**Metabolites in conditioned culture medium of human BT-474 breast cancer cells (positive-mode HILIC)**

BT-474 is a HER2-amplified human breast cancer cell line. Here it was cultured in RPMI-1640 with dialyzed fetal bovine serum and given DMSO vehicle for 24 h. The spent medium was extracted with methanol and analysed by targeted LC-MS/MS in positive ion mode. It serves as the untreated reference for a study of the fatty acid synthase inhibitor GSK2194069.

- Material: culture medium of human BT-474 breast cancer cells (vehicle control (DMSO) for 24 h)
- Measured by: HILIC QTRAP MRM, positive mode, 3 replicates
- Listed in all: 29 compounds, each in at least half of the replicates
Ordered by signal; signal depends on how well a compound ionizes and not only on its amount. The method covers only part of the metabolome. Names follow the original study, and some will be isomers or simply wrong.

rank	name
1	Histidine
2	Glutamine
3	Methionine
4	Isoleucine
5	Tyrosine
6	Leucine
7	Alanine
8	Valine
9	Lysine
10	Pyridoxine
11	Ornithine
12	Thiamine
13	Tryptophan
14	Serine
15	Threonine
16	Nicotinamide
17	Proline
18	Urea
19	Asparagine
20	CAR 2:0
21	Choline
22	Biotin
23	Glycine
24	Pantothenic acid
25	Folic acid
26	Citrulline
27	Cyanocobalamin
28	NAD+
29	Acetyl-CoA

Amino acids of the base medium dominate, led by histidine, glutamine and methionine, with water-soluble vitamins such as pyridoxine and thiamine also prominent. Signal intensity in targeted MRM also depends on each compound's response, so it does not rank concentrations across compounds.